## Sus scrofa H3-3A, Histone H3.3

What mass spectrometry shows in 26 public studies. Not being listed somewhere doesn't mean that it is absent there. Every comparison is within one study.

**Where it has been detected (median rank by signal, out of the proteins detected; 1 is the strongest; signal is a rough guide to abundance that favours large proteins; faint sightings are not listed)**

pancreatic ductal organoids; no. 8 of 8300 (1 study)
WSL cells; no. 6 of 3000 (1 study)
pancreas; no. 21 of 6500 (2 studies, 12 to 30)
glomerulus; no. 18 of 1400 (1 study)
kidney; no. 38 of 3300 (1 study)
longissimus dorsi muscle; no. 60 of 5100 (1 study)
articular cartilage; no. 26 of 520 (1 study)
anterior pituitary cells; no. 120 of 6400 (1 study)
breast; no. 80 of 2200 (1 study)
Sertoli cells; no. 20 of 59 (1 study)
sperm; no. 110 of 1800 (1 study)
liver; no. 130 of 1900 (1 study)
muscle satellite cells; no. 180 of 2700 (1 study)
heart; no. 160 of 2000 (2 studies, 33 to 300)
fermented sausage (Sus scrofa with Lactococcus lactis); no. 220 of 1900 (1 study)
retina; no. 78 of 170 (1 study)
right ventricle; no. 510 of 5000 (1 study)
right atrium; no. 580 of 5200 (1 study)
left atrium; no. 600 of 5200 (1 study)
left ventricle; no. 740 of 5000 (1 study)
lung lower lobe; no. 610 of 3200 (1 study)
lung upper lobe; no. 1000 of 2900 (1 study)
heart; no. 680 of 1400 (1 study)
lung; no. 1000 of 2400 (1 study)
IPEC-J2 cells (Sus scrofa with Salmonella enterica); no. 1200 of 2100 (1 study)
cerebral cortex; no. 2000 of 4600 (1 study)

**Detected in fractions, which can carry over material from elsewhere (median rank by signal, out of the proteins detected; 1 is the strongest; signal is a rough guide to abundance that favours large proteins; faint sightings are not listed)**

small intestine, decellularized extracellular matrix; no. 6 of 320 (1 study)
stomach, extracellular matrix; no. 14 of 560 (1 study)
small intestine, extracellular matrix; no. 17 of 700 (1 study)
stomach, decellularized extracellular matrix; no. 13 of 310 (1 study)
skin, decellularized extracellular matrix; no. 6 of 22 (1 study)
breast, decellularized extracellular matrix; no. 160 of 1300 (1 study)

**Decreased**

postnatal day 7 vs adult, in liver microsomes of Göttingen minipigs: 1.5× (n=4)
6 months vs 0 months old, large-body Lijiang pigs, in longissimus dorsi muscle of large-body Lijiang pigs: 4.1× (n=3)
6 months vs 0 months old, small-body Lijiang pigs, in longissimus dorsi muscle of small-body Lijiang pigs: 2.1× (n=3)